ESYT2 Extended synaptotagmin-2 in Homo sapiens [A0FGR8] (entries 1 to 259 of 1038)

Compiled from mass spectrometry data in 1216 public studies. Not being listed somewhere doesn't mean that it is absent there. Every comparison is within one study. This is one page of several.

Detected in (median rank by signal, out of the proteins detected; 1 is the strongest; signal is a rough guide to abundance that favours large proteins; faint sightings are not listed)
- KURAMOCHI cells  #270 of 5100 (1 study)
- acute myeloid leukemia cells  #250 of 4300 (1 study)
- mature monocyte-derived dendritic cells (Homo sapiens with human herpesvirus 1)  #280 of 3800 (1 study)
- OVSAHO cells  #340 of 5000 (1 study)
- synovial fibroblasts  #370 of 6000 (1 study)
- U1 cells (Homo sapiens with Human immunodeficiency virus 1)  #430 of 6400 (1 study)
- AML blasts  #430 of 5800 (2 studies)
- MDA-MB-231-LM2 cells  #430 of 5600 (1 study)
- peripheral blood leukemia cells  #450 of 5600 (3 studies, 360 to 500)
- CA1 region of hippocampus  #460 of 5300 (1 study)
- peripheral blood AML blasts  #460 of 5500 (1 study)
- bone marrow mesenchymal stromal cells  #450 of 4800 (2 studies, 320 to 580)
- CaOV3 cells  #470 of 5000 (1 study)
- KG-1a cells  #520 of 6000 (1 study)
- HSMM-C3 cells  #430 of 4100 (1 study)
- cervical squamous cell carcinoma cells  #540 of 6300 (1 study)
- placenta barrier model  #590 of 7000 (1 study)
- proximal tubular epithelial cells  #570 of 6400 (1 study)
- N/TERT-1 keratinocytes  #600 of 6900 (1 study)
- H441 cells  #630 of 7600 (3 studies, 210 to 760)
- bone marrow-derived mesenchymal stromal cells  #190 of 650 (1 study)
- TT cells  #670 of 8100 (1 study)
- ME-1 cells  #580 of 5800 (1 study)
- Mono-Mac-6 cells  #590 of 6000 (1 study)
- ML-2 cells  #580 of 5800 (1 study)
- MM6 cells  #600 of 5900 (1 study)
- osteoblasts  #660 of 7100 (1 study)
- OCI-AML5 cells  #600 of 5900 (1 study)
- thoracic aorta  #660 of 6800 (1 study)
- THP-1 cells (Homo sapiens with Semliki Forest virus)  #580 of 4900 (1 study)
- GSC456 glioblastoma stem cells  #700 of 7000 (1 study)
- peripheral blood leukocytes  #540 of 4100 (1 study)
- PEO1 cells  #690 of 6300 (1 study)
- NCI-H1568 cells  #740 of 7200 (1 study)
- BT-20 cells  #680 of 6000 (2 studies, 430 to 930)
- prostate tumor orthograft (Homo sapiens with Mus musculus)  #480 of 3000 (1 study)
- OCI-AML2 cells  #690 of 6100 (1 study)
- KG-1 cells  #700 of 6000 (1 study)
- HCCLM3 cells  #690 of 5800 (1 study)
- valve interstitial cells  #790 of 7600 (1 study)
- lung microvascular endothelial cells  #630 of 4600 (1 study)
- ES-2 cells  #660 of 4800 (1 study)
- PL-21 cells  #720 of 5700 (1 study)
- HBLAK cells  #460 of 2400 (1 study)
- iris  #500 of 2800 (1 study)
- THP-1 macrophages (Homo sapiens with Vaccinia virus)  #810 of 7200 (1 study)
- craniopharyngioma  #580 of 3600 (1 study)
- prostate cancer organoids  #810 of 7100 (1 study)
- RH36 cells  #630 of 4300 (1 study)
- bone marrow mesenchymal stem cells  #720 of 5500 (2 studies, 550 to 890)
- MKN45 cells  #480 of 2400 (1 study)
- leukemic stem/progenitor cells  #880 of 7800 (1 study)
- skeletal muscle fibers  #410 of 1700 (4 studies, 390 to 1600)
- SU.86.86 cells  #890 of 7900 (1 study)
- Tig120 fibroblasts  #590 of 3500 (1 study)
- RS4;11 cells  #760 of 5800 (1 study)
- CD34+ hematopoietic stem/progenitor cells  #840 of 7000 (1 study)
- pericytes  #810 of 6500 (1 study)
- mitral valve  #550 of 3000 (1 study)
- cancer-associated fibroblasts  #840 of 6700 (2 studies, 540 to 1100)
- ABC-1 cells  #590 of 3300 (1 study)
- THP-1 cells (Homo sapiens with Mycobacterium marinum)  #570 of 3100 (1 study)
- AGS cells  #760 of 5300 (3 studies, 700 to 1300)
- CD4+CCR6+ T cells  #750 of 5000 (1 study)
- adipose-derived stem cells  #590 of 3100 (1 study)
- muscle-tendon tissue  #590 of 3000 (1 study)
- NB4 cells  #750 of 4900 (2 studies, 550 to 960)
- WM239A cells  #910 of 7200 (1 study)
- hepatic stellate cells  #860 of 6400 (1 study)
- MOLT-4 cells  #810 of 5600 (2 studies, 640 to 980)
- adipose tissue mast cells  #590 of 3000 (1 study)
- skin mast cells  #590 of 2900 (1 study)
- H292 cells  #450 of 1700 (1 study)
- NCI-H292 cells  #500 of 2000 (1 study)
- bile duct  #760 of 4600 (1 study)
- platelets  #640 of 3300 (6 studies, 590 to 1300)
- blood platelets  #570 of 2600 (4 studies, 300 to 700)
- NIH:OVCAR-3 cells  #790 of 4900 (1 study)
- infrarenal aorta  #550 of 2300 (1 study)
- astrocytes (Homo sapiens with Human immunodeficiency virus 1 with Severe acute respiratory syndrome coronavirus 2)  #850 of 5600 (1 study)
- RERF-LC-KJ cells  #650 of 3300 (1 study)
- HL-60 cells  #700 of 3800 (5 studies, 560 to 1200)
- KM12 cells  #840 of 5500 (2 studies, 650 to 1000)
- astrocytes (Homo sapiens with Severe acute respiratory syndrome coronavirus 2)  #850 of 5600 (1 study)
- monocyte-derived mature dendritic cells (Homo sapiens with Human alphaherpesvirus 1)  #710 of 3900 (1 study)
- U937 cells  #840 of 5400 (6 studies, 610 to 1400)
- MCF7 and T47D cells  #1000 of 7400 (1 study)
- LS180 cells  #1200 of 11000 (1 study)
- EOL-1 cells  #900 of 5900 (1 study)
- MV4-11 cells  #980 of 6700 (5 studies, 570 to 1300)
- gastric cancer cell lines  #1000 of 7500 (1 study)
- kidney tubular epithelial cells  #1200 of 9200 (1 study)
- AML cells  #920 of 5800 (4 studies, 780 to 1500)
- naive T cells  #890 of 5400 (1 study)
- CD34+ bone marrow cells  #780 of 4100 (1 study)
- KGN cells  #780 of 4100 (3 studies, 720 to 1400)
- RCC4 cells  #980 of 6300 (1 study)
- cultured breast cell line  #1000 of 6900 (1 study)
- CD3+ T cells  #690 of 3100 (1 study)
- Jurkat cells  #980 of 6200 (17 studies, middle half 820 to 1200)
- BxPC-3 cells  #720 of 3300 (3 studies, 720 to 1200)
- bladder cancer cell lines  #870 of 4900 (1 study)
- SIG-M5 cells  #950 of 5800 (1 study)
- pancreatic cancer cells  #990 of 6300 (3 studies, 910 to 1400)
- peripheral blood mononuclear cells  #960 of 5900 (5 studies, 780 to 1100)
- prefrontal cortex  #1200 of 8500 (1 study)
- THP-1 cells  #840 of 4400 (20 studies, middle half 590 to 1100)
- SNU-387 cells  #1000 of 6300 (2 studies, 630 to 1400)
- bone marrow stromal stem cells  #760 of 3700 (1 study)
- conventional CD4+ T cells  #690 of 3000 (1 study)
- GAMG cells  #1100 of 7000 (2 studies, 970 to 1200)
- renal proximal tubular epithelial cells (Homo sapiens with BK polyomavirus)  #1100 of 7500 (1 study)
- IGROV1 cells  #920 of 5200 (1 study)
- MDA-MB-435 cells  #590 of 2000 (1 study)
- Panc 10.05 cells  #970 of 5500 (1 study)
- visceral adipose tissue  #640 of 2400 (2 studies, 590 to 680)
- LX-2 cells  #1100 of 7300 (2 studies, 640 to 1600)
- CD4+ T cells  #1200 of 7700 (3 studies, 740 to 1300)
- A549 cells (Homo sapiens with Influenza B virus)  #970 of 5300 (1 study)
- RD cells  #1200 of 7700 (2 studies)
- H1299 cells  #1100 of 7300 (3 studies, 730 to 3900)
- myospheres  #660 of 2500 (1 study)
- renal proximal tubular epithelial cells  #1200 of 7500 (1 study)
- PLB-985 cells  #1000 of 5900 (1 study)
- DU145 cells  #1100 of 6200 (2 studies, 1000 to 1100)
- ARPE-19 cells  #1100 of 6600 (2 studies, 820 to 1400)
- iPSC-derived endothelial cells  #1100 of 6700 (1 study)
- MOLM-13 cells  #960 of 4800 (4 studies, 500 to 1100)
- fibroblasts (Homo sapiens with human cytomegalovirus)  #1100 of 6600 (1 study)
- AsPC-1 cells  #870 of 4000 (3 studies, 710 to 1300)
- SK-MEL-2 cells  #1100 of 6600 (1 study)
- honeycomb cyst airway  #820 of 3500 (1 study)
- mobilized peripheral blood CD34+ cells  #1300 of 8300 (1 study)
- coronary artery smooth muscle cells  #840 of 3600 (2 studies, 780 to 900)
- thymus  #770 of 3100 (1 study)
- KYSE-270 cells  #1300 of 8300 (1 study)
- memory T cells  #1100 of 5500 (1 study)
- THP-1 macrophages  #990 of 4800 (8 studies, middle half 670 to 1200)
- umbilical cord blood  #660 of 2200 (1 study)
- skeletal muscle myotubes  #830 of 3400 (2 studies, 400 to 1300)
- low-grade serous ovarian carcinoma cell lines  #1100 of 5500 (1 study)
- SNU-423 cells  #1200 of 6600 (1 study)
- 451Lu cells  #910 of 4000 (1 study)
- DKFZ-BT66 cells  #1100 of 5700 (1 study)
- mural thrombus  #600 of 1700 (1 study)
- perirhinal cortex  #1000 of 4900 (1 study)
- regulatory T cells  #810 of 3100 (1 study)
- GP2d cells  #1100 of 6200 (1 study)
- H4 neuroglioma cells  #860 of 3500 (1 study)
- SNU-C5 cells (Homo sapiens with Escherichia coli)  #1400 of 9100 (1 study)
- Huh7 cells (Homo sapiens with MERS coronavirus)  #1200 of 6900 (1 study)
- JJN-3 cells  #1400 of 8400 (1 study)
- pancreatic cancer cell lines  #870 of 3500 (1 study)
- UPMM2 cells  #810 of 3000 (1 study)
- premotor cortex  #900 of 3700 (1 study)
- organotypic epidermis  #1200 of 6700 (1 study)
- PNT1A cells  #1100 of 5300 (1 study)
- Calu-3 cells  #1300 of 7400 (2 studies, 630 to 1900)
- temporal artery  #980 of 4200 (1 study)
- meibomian gland carcinoma cells  #920 of 3800 (1 study)
- urothelial cells (Homo sapiens with BK polyomavirus)  #1300 of 7500 (1 study)
- occipital artery  #980 of 4200 (1 study)
- SKM-1 cells  #1200 of 6000 (1 study)
- A549 cells (Homo sapiens with Influenza A virus)  #1400 of 8600 (3 studies, 1100 to 2400)
- urothelial cells  #1300 of 7500 (1 study)
- BJ-5ta cells  #1200 of 6400 (1 study)
- carotid atherosclerotic plaque  #850 of 3000 (2 studies, 450 to 1200)
- A549 cells (Homo sapiens with Simian adenovirus Y25 with Severe acute respiratory syndrome coronavirus 2)  #1200 of 6400 (1 study)
- SaOS-2 cells  #1100 of 5400 (2 studies)
- LOUCY cells  #930 of 3600 (1 study)
- entorhinal cortex  #1100 of 4800 (1 study)
- glioblastoma cells  #1200 of 6400 (5 studies, 780 to 1800)
- CD8+ T cell clones  #830 of 2800 (1 study)
- TIG-3 cells  #1300 of 6700 (1 study)
- SEM cells  #1400 of 8100 (1 study)
- bronchial epithelial cells (Homo sapiens with Severe acute respiratory syndrome coronavirus 2)  #1100 of 5400 (1 study)
- pericytes (Homo sapiens with Human immunodeficiency virus 1 with Severe acute respiratory syndrome coronavirus 2)  #1300 of 6500 (1 study)
- cultured adipocytes  #1200 of 6000 (1 study)
- brown adipocytes  #860 of 3100 (1 study)
- A375R cells  #1200 of 5600 (1 study)
- 3D bone model  #910 of 3300 (1 study)
- synovial membrane  #1300 of 7000 (1 study)
- granulosa cells  #990 of 4000 (4 studies, 480 to 1200)
- T cells  #990 of 4000 (7 studies, 500 to 1300)
- SW1463 cells  #1500 of 8600 (1 study)
- UT-7 cells  #1200 of 5900 (1 study)
- pericytes (Homo sapiens with Severe acute respiratory syndrome coronavirus 2)  #1300 of 6500 (1 study)
- KBM-7 cells  #1400 of 7500 (1 study)
- SNU-C5 cells  #1400 of 8000 (1 study)
- olfactory neuroepithelial cells  #860 of 2900 (1 study)
- OVCAR-3 cells  #1500 of 8700 (2 studies, 1300 to 1600)
- MDA-MB-468 cells  #1200 of 5600 (5 studies, 460 to 1600)
- endothelial cells  #820 of 2700 (2 studies, 420 to 1200)
- TEX cells  #1300 of 6800 (1 study)
- fibroblasts  #1200 of 5700 (6 studies, 850 to 2300)
- osteosarcoma cells  #1300 of 7100 (1 study)
- HFF-1 cells (Homo sapiens with Human betaherpesvirus 5)  #1100 of 5100 (1 study)
- EA.hy926 cells  #1400 of 7900 (2 studies, 940 to 1900)
- dermis  #810 of 2500 (2 studies, 450 to 1200)
- HMC3 cells  #1400 of 8100 (2 studies, 1400 to 1500)
- dermal fibroblasts  #1200 of 5300 (10 studies, middle half 930 to 1500)
- adrenal gland  #1300 of 6300 (3 studies, 880 to 1900)
- CD8+ CAR-T cells  #1300 of 6400 (1 study)
- A-498 cells  #1200 of 5300 (2 studies, 800 to 1600)
- intestinal organoid monolayers (Homo sapiens with microbial community)  #1300 of 6300 (1 study)
- ovarian tumor  #1400 of 7300 (3 studies, 950 to 1600)
- Huh7 cells (Homo sapiens with SARS coronavirus)  #1300 of 6500 (1 study)
- 1321N1 cells  #1700 of 11000 (1 study)
- BT-549 cells  #1300 of 5900 (4 studies, 680 to 3100)
- patient-derived tumoroids  #1300 of 6600 (1 study)
- intestinal epithelial cell monolayers  #1200 of 5500 (1 study)
- endothelial colony forming cells  #1500 of 8300 (1 study)
- MCF10A cells  #1200 of 5600 (9 studies, middle half 950 to 1400)
- NCI-H1975 cells  #1200 of 5500 (2 studies, 860 to 1600)
- subcutaneous adipose tissue  #1000 of 3900 (3 studies, 620 to 1700)
- QH cells  #980 of 3500 (1 study)
- foreskin fibroblasts  #1200 of 5100 (2 studies)
- bronchial epithelial cells (Homo sapiens with Severe acute respiratory syndrome-related coronavirus)  #1200 of 5400 (1 study)
- cultured cancer cells  #1500 of 8300 (1 study)
- enteroids  #1300 of 6300 (1 study)
- pleura  #1200 of 5500 (1 study)
- monocytes (Homo sapiens with Zika virus)  #890 of 2800 (1 study)
- midbrain organoids  #1300 of 6300 (1 study)
- luminal progenitor cells  #1300 of 5800 (1 study)
- D283 Med cells  #1600 of 9600 (1 study)
- T24 cells  #1300 of 5700 (3 studies, 1200 to 1400)
- MIA PaCa-2 cells  #1300 of 5600 (10 studies, middle half 910 to 1600)
- liver sinusoidal endothelial cells  #1400 of 6800 (1 study)
- bone marrow stromal cells  #910 of 2800 (2 studies, 810 to 1000)
- cartilage chondrocytes  #950 of 3100 (1 study)
- bronchial epithelial cells  #1200 of 4600 (2 studies)
- A549-hACE2 cells  #1400 of 6700 (1 study)
- NUGC-4 cells  #830 of 2300 (1 study)
- MDA-MB-231 cells  #1100 of 4300 (34 studies, middle half 750 to 1400)
- HPAC cells  #850 of 2400 (3 studies, 560 to 900)
- JHOC-5 cells  #1400 of 6900 (2 studies, 730 to 2100)
- A549 cells (Homo sapiens with Human adenovirus C serotype 5)  #1300 of 5600 (1 study)
- blood  #1000 of 3400 (1 study)
- white matter  #1000 of 3600 (3 studies, 980 to 1800)
- low-grade serous ovarian cancer cells  #1000 of 3400 (1 study)
- heart left ventricle  #1300 of 5500 (3 studies, 960 to 1400)
- LM3 cells  #1300 of 5300 (1 study)
- COR-L24 cells  #1600 of 8500 (1 study)
- Flp-In T-REx 293 cells  #1600 of 8300 (1 study)
- Capan-2 cells  #1100 of 3700 (2 studies, 930 to 1200)
- A549-hACE2 cells (Homo sapiens with Severe acute respiratory syndrome coronavirus 2)  #1400 of 6700 (1 study)
- 293T cells  #1500 of 7600 (1 study)
- HFFF-TERT fibroblasts  #1500 of 6900 (2 studies, 1300 to 1600)
- SW1710 cells  #890 of 2500 (1 study)
- Calu-3 cells (Homo sapiens with Severe acute respiratory syndrome coronavirus 2)  #1500 of 7400 (4 studies, 800 to 2100)
- HFFF2 cells  #1400 of 6700 (1 study)
- lentoid bodies  #1700 of 8700 (1 study)
- metastatic pancreatic ductal adenocarcinoma tumor  #1500 of 7000 (1 study)
- NCI-H929 cells  #1600 of 8500 (1 study)
- NB1 cells  #1600 of 8300 (2 studies, 1400 to 1900)
- myoblasts (Homo sapiens with Zika virus)  #1000 of 3300 (1 study)
- HFFF-TERT fibroblasts (Homo sapiens with Human betaherpesvirus 5)  #1500 of 7000 (2 studies, 1100 to 1900)
- KM12L4a cells  #1300 of 5600 (1 study)
- 293T cells (Homo sapiens with Severe acute respiratory syndrome coronavirus 2)  #1600 of 7600 (1 study)